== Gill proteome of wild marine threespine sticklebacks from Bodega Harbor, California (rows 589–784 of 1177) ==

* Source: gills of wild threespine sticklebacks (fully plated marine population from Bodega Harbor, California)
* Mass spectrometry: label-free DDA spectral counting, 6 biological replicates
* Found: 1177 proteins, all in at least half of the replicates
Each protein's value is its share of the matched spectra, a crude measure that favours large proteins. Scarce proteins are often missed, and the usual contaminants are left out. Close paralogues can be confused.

60S ribosomal protein L24 (G3NG11): 0.038%; Four and a half LIM domains protein 2 (G3NF46): 0.038%, seen in 5 of 6; Calpastatin (G3P2I2): 0.038%, seen in 5 of 6; Succinate dehydrogenase [ubiquinone] flavoprotein subunit (G3NQT9): 0.038%; Dipeptidyl peptidase 1 (G3NZ62): 0.038%; Ubiquinol-cytochrome c reductase iron-sulfur subunit (G3PM61): 0.038%, seen in 5 of 6; Catenin delta-1 (G3Q132): 0.037%; Glucose-6-phosphate 1-dehydrogenase (G3NFA6): 0.037%; Cytochrome b-c1 complex subunit 7 (G3NPA2): 0.037%; Serine/threonine-protein phosphatase (G3N7U2): 0.036%, seen in 5 of 6; peptidylprolyl isomerase (G3PHX9): 0.036%; thioredoxin-dependent peroxiredoxin (G3PUQ2): 0.036%; 60S ribosomal protein L22 (G3NKB4): 0.036%; Tumor protein D52 (G3NGP5): 0.036%; RAB7A, member RAS oncogene family (G3N6W4): 0.036%; Troponin I (G3Q875): 0.036%; Alpha-2-HS-glycoprotein 2 (G3PUE5): 0.036%; Mannose-specific lectin (G3NLH8): 0.036%; L-lactate dehydrogenase A chain (G3PBH1): 0.035%; Isovaleryl-CoA dehydrogenase (G3P1X6): 0.035%, seen in 5 of 6; Osteoclast-stimulating factor 1 (G3NSR6): 0.035%; Activated RNA polymerase II transcriptional coactivator p15 (G3NII0): 0.035%; Sarcalumenin (G3PBK5): 0.035%; Isocitrate dehydrogenase (G3P1N9): 0.035%; Propionyl-CoA carboxylase beta chain (G3P9Y0): 0.035%; Proteasome subunit alpha type-6 (G3NMW7): 0.035%, seen in 5 of 6; Enoyl-CoA delta isomerase 1, mitochondrial (G3NR66): 0.035%; Cofilin 2 (G3NLQ5): 0.035%; Cartilage matrix protein matrilin (G3NQG1): 0.034%, seen in 4 of 6.
60S ribosomal protein L7 (G3NE83): 0.034%, seen in 5 of 6; 60S ribosomal protein L8 (G3NBG2): 0.034%, seen in 4 of 6; Translationally-controlled tumor protein homolog 1 (G3NUU3): 0.034%; Small nuclear ribonucleoprotein Sm D3 (G3PZX4): 0.033%; Pyruvate carboxylase (G3Q870): 0.033%; Adenosine kinase (G3NTV7): 0.033%; SH3 domain-binding glutamic acid-rich-like protein (G3Q3S1): 0.033%; Decorin (G3Q8G5): 0.033%, seen in 3 of 6; D-3-phosphoglycerate dehydrogenase (G3NN91): 0.033%; Glycerol-3-phosphate dehydrogenase (G3PQ54): 0.033%; Serine/arginine-rich splicing factor 9 (G3PXL9): 0.033%; ATP synthase subunit gamma (G3Q9K1): 0.033%; NADH-cytochrome b5 reductase 3 (G3Q988): 0.033%; Plakophilin-1 (PKP1): 0.033%; Protein disulfide-isomerase A5 (G3N8J0): 0.032%; Annexin A5 (G3PY88): 0.032%, seen in 4 of 6; Acyl-coenzyme A thioesterase 9 (ACOT9): 0.032%, seen in 5 of 6; RNA helicase (G3Q9F3): 0.032%; Glutamine synthetase (G3Q221): 0.032%; N-acylneuraminate cytidylyltransferase (G3Q4P9): 0.032%; Proteasome regulatory subunit 6B / ATPase 4 (G3PFN1): 0.032%; Ubiquilin (G3NMI6): 0.032%, seen in 5 of 6; Serine hydroxymethyltransferase (G3NT37): 0.032%; Glutathione S-transferase kappa 1 (G3P857): 0.032%; U6 snRNA-associated Sm-like protein LSm4 (LSM4): 0.032%, seen in 5 of 6; Heterogeneous nuclear ribonucleoprotein G (G3PYU0): 0.032%; Peptidyl-prolyl cis-trans isomerase FKBP1A (G3PEE5): 0.032%; Zinc finger protein 185 (G3Q2S2): 0.032%; 60S ribosomal protein L13A (G3P3X2): 0.032%, seen in 3 of 6.
Four and a half LIM domains protein 1 (G3PYX7): 0.032%, seen in 5 of 6; 60S ribosomal protein L4 (G3NMQ4): 0.031%, seen in 5 of 6; Tropomyosin alpha-3 chain (G3NFD3): 0.031%, seen in 3 of 6; Erlin-1 (G3NUA6): 0.031%, seen in 5 of 6; Retinol dehydrogenase 11 (G3NMX4): 0.03%, seen in 5 of 6; Fucolectin 2 (G3PGL7): 0.03%, seen in 4 of 6; Charged multivesicular body protein 1b (G3QAG4): 0.03%; Septin-5 (G3NMT1): 0.03%, seen in 3 of 6; Tropomyosin alpha-4 chain (G3PBF5): 0.03%; LIM domain and actin-binding protein 1 (G3N654): 0.03%; exodeoxyribonuclease III (G3Q7A9): 0.03%; Aldehyde dehydrogenase 9-A1 (G3NII7): 0.03%; NAD(P) transhydrogenase, mitochondrial (G3PX80): 0.03%, seen in 4 of 6; ES1 protein homolog (G3NAK7): 0.03%; Cofilin 2 (G3NJF0): 0.03%; Gamma-interferon-inducible lysosomal thiol reductase (G3PS82): 0.03%; Choriogenin / Zona pellucida glycoprotein 4 (G3PFH7): 0.03%, seen in 3 of 6; Tropomyosin alpha-1 chain (TPM4): 0.03%, seen in 5 of 6; T-complex protein 1 chaperonin subunit epsilon (G3NDS8): 0.03%; Heterogeneous nuclear ribonucleoprotein H (G3Q317): 0.029%, seen in 5 of 6; Protein Z-dependent protease inhibitor (G3NZ99): 0.029%; H-2 class II histocompatibility antigen I-A beta (G3N580): 0.029%, seen in 5 of 6; Cytochrome b-c1 complex subunit 4 (G3NHF5): 0.029%; Fumarylacetoacetate hydrolase domain containing 2A (G3NQY6): 0.029%, seen in 5 of 6; Proteasome subunit alpha type (G3PZP3): 0.029%; Actin-related protein 2/3 complex subunit 2 (G3PNI6): 0.029%; Protein POF1B (G3QCD6): 0.029%, seen in 5 of 6; NADH dehydrogenase [ubiquinone] 1 alpha subcomplex subunit 6 (G3NW63): 0.029%, seen in 5 of 6; Poly [ADP-ribose] polymerase (G3N798): 0.029%.
F-type ATP synthase inhibitor (G3P3U6): 0.028%, seen in 5 of 6; Myosin 13 heavy chain (G3NF36): 0.028%, seen in 3 of 6; Collagen alpha-1 type XII chain (G3PDH7): 0.027%, seen in 4 of 6; NADH dehydrogenase [ubiquinone] 1 alpha 8 (G3PZ67): 0.027%; Heterogeneous nuclear ribonucleoprotein K (G3NXK6): 0.027%; Cytochrome b-c1 complex subunit 8 (G3Q2D6): 0.027%; NADH dehydrogenase [ubiquinone] iron-sulfur protein 6 (G3P2T0): 0.027%; Probable aminopeptidase NPEPL1 (G3N5R0): 0.027%; Low molecular weight phosphotyrosine protein phosphatase (G3PC06): 0.027%; Intersectin-1 (G3PKN4): 0.027%; Phosphoenolpyruvate carboxykinase (G3NC51): 0.027%, seen in 5 of 6; Coagulation factor VII (F7): 0.027%, seen in 5 of 6; palmitoyl-protein hydrolase (G3NBI5): 0.027%, seen in 5 of 6; Alanyl-tRNA synthetase cytoplasmic (AARS): 0.027%; Mesencephalic astrocyte-derived neurotrophic factor (G3N9S3): 0.027%, seen in 4 of 6; 40S ribosomal protein S27 (G3NGD2): 0.027%, seen in 5 of 6; T-complex protein 1 chaperonin subunit delta (G3Q874): 0.027%; von Willebrand factor (G3PIF4): 0.027%, seen in 5 of 6; Cell division control protein 42 (G3P6U5): 0.027%, seen in 5 of 6; Splicing factor 3B subunit 2 (G3Q5I4): 0.027%; UV excision repair protein RAD23 homolog A (G3NQQ1): 0.027%; Neuroblast differentiation-associated protein AHNAK (G3Q8G0): 0.027%, seen in 4 of 6; Hydroxyacyl-coenzyme A dehydrogenase (G3PZP2): 0.027%; 14-3-3 protein beta/alpha (G3NHE7): 0.027%; Ribulose-phosphate 3-epimerase (G3NI37): 0.027%; Myosin tail domain-containing protein (G3N683): 0.027%, seen in 5 of 6; Microtubule-associated protein RP/EB family member 1 (G3P7H9): 0.026%; NADH dehydrogenase [ubiquinone] 1 beta subcomplex subunit 10 (G3PDR7): 0.026%; LIM and SH3 domain protein 1 (G3NH50): 0.026%.
26S proteasome regulatory subunit 8 (G3NV62): 0.026%; Inorganic pyrophosphatase (G3P1P3): 0.026%; 60S ribosomal protein L22 (G3PJ10): 0.026%; UBX domain protein 1 (G3Q069): 0.026%, seen in 5 of 6; Septin (G3PT06): 0.026%; Fetuin-B (G3NQA7): 0.026%; Testin (G3P3H9): 0.026%; Guanylate kinase (G3PZL3): 0.026%, seen in 5 of 6; Porphobilinogen deaminase (G3NNC7): 0.026%; Collagen alpha-2 type V chain (COL5A2): 0.024%; Desmoplakin (G3NMG1): 0.024%; Polypyrimidine tract-binding protein 1 (G3PAI7): 0.024%; Seryl-tRNA synthetase cytoplasmic (G3NJ48): 0.024%; Proteasomal ubiquitin receptor ADRM1 (G3P819): 0.024%; Protein phosphatase 1B (G3NEA5): 0.024%; Ras GTPase-activating protein-binding protein 2 (G3PXB5): 0.024%; ATP-dependent RNA helicase DDX19A (G3NYH7): 0.024%; Cytochrome c oxidase subunit 5A (G3NTE5): 0.024%, seen in 5 of 6; Tensin-1 (G3ND77): 0.024%; UTP-glucose-1-phosphate uridylyltransferase (G3Q7R4): 0.024%, seen in 5 of 6; Protein transport protein Sec61 subunit beta (G3P2T7): 0.024%; Keratin type I cytoskeletal 18 (G3PNJ9): 0.024%, seen in 5 of 6; Neuroblast differentiation-associated protein AHNAK / Desmoyokin (G3PGC4): 0.024%; Si:ch211-243g18.2 (G3PZ61): 0.024%; BolA-like protein 2 (BOLA2): 0.024%; Mitochondrial import receptor subunit TOM34 (G3NHX9): 0.024%, seen in 5 of 6; PWWP domain-containing protein (G3NJL5): 0.024%; Beta-hexosaminidase (G3PTM9): 0.024%, seen in 5 of 6; Ubiquitin-like domain-containing protein (G3PH61): 0.024%.
Thioredoxin-like protein 1 (G3N6A4): 0.024%; Platelet-activating factor acetylhydrolase IB subunit gamma (G3P465): 0.024%; Peptidyl-prolyl cis-trans isomerase (EC 5.2.1.8) (G3NT48): 0.024%, seen in 5 of 6; Chromobox protein homolog 3 (G3NVJ3): 0.023%, seen in 5 of 6; Thioredoxin reductase 3 (G3P9U7): 0.023%; Src substrate protein p85 (G3Q946): 0.023%, seen in 4 of 6; V-type proton ATPase subunit G 1 (G3PS29): 0.023%, seen in 5 of 6; Actin-related protein 3 (G3PPX2): 0.023%; Tryptase alpha/beta 1 / Mast cell protease 7 (G3NPC5): 0.023%; Cytochrome c oxidase subunit 6A (G3PGH8): 0.023%; Echinoderm microtubule-associated protein-like 1 (G3PGM9): 0.023%; Tubulin beta chain (G3NSQ4): 0.023%, seen in 5 of 6; NADH dehydrogenase [ubiquinone] 1 alpha 12 (G3PZH5): 0.023%; Laminin subunit gamma-1 (G3N7R1): 0.023%, seen in 5 of 6; Collagen alpha-1 type XI chain (COL11A2): 0.023%, seen in 5 of 6; Methylmalonyl-CoA epimerase (G3PS42): 0.023%; threonine--tRNA ligase (G3NMN0): 0.023%; NADH dehydrogenase [ubiquinone] 1 alpha subcomplex subunit 2 (G3QCN3): 0.023%, seen in 5 of 6; Calcium/calmodulin-dependent protein kinase type II subunit gamma (G3NEP0): 0.021%; Glycogen phosphorylase (G3N710): 0.021%, seen in 5 of 6; Ras-related protein Rap-1b (G3NS36): 0.021%, seen in 5 of 6; Vitellogenin (G3P4L3): 0.021%, seen in 3 of 6; NADH dehydrogenase [ubiquinone] iron-sulfur protein 7 (G3P0C3): 0.021%; Annexin (G3N8B6): 0.021%, seen in 4 of 6; Cingulin-like protein 1 (G3N680): 0.021%, seen in 5 of 6; Eukaryotic translation initiation factor 3G (EIF3G): 0.021%; Mucin-like glycoprotein (G3Q1N4): 0.021%, seen in 5 of 6; Integrin-linked protein kinase (G3QBG8): 0.021%; Actin-capping protein CapZ subunit alpha (G3P778): 0.021%.
Ras GTPase-activating-like protein IQGAP1 (G3PZK8): 0.021%, seen in 5 of 6; Calcium-regulated heat stable protein 1 (G3NQY4): 0.021%, seen in 4 of 6; Apolipoprotein A-IV a (G3NGN5): 0.021%; NAD[P] transhydrogenase (G3PZ05): 0.021%, seen in 5 of 6; MARCKS-like protein 1 (G3NX24): 0.021%; Complement component 1 Q subcomponent-binding protein (G3QA13): 0.021%, seen in 5 of 6; Troponin C (G3NJK8): 0.021%, seen in 5 of 6; Acidic leucine-rich nuclear phosphoprotein 32A (G3Q3R9): 0.021%; Septin (G3PZM1): 0.021%; Barrier-to-autointegration factor / BANF (G3QA89): 0.021%, seen in 4 of 6; 60S ribosomal protein L38 (RPL38): 0.021%; Heat shock cognate 70 (G3NXI7): 0.021%; Ribonuclease UK114 (RIDA): 0.021%; Heterogeneous nuclear ribonucleoprotein L (G3PFB4): 0.021%, seen in 5 of 6; RNA-binding motif single-stranded-interacting protein 1 (G3NQC5): 0.021%; Prostaglandin E synthase (G3PR66): 0.021%; Caspase 3 (G3Q4K8): 0.021%; Protein CDV3 homolog (G3NLQ0): 0.021%, seen in 5 of 6; Proteasome regulatory subunit 4 / ATPase 1 (G3NNG5): 0.021%; Mitogen-activated protein kinase 1 (G3PIB8): 0.021%; Na/K/2Cl co-transporter 1 (G3Q307): 0.02%, seen in 5 of 6; Histone deacetylase complex subunit SAP18 (G3PLW5): 0.02%, seen in 5 of 6.